Bos taurus STAM2 Signal transducing adaptor molecule 2

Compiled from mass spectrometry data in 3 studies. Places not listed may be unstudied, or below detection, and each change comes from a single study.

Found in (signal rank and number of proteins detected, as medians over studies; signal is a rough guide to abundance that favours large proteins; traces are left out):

• testis — #2000 of 4400 (1 study)
• arcuate nucleus — #2700 of 4300 (1 study)
• kidney — #3600 of 5200 (1 study)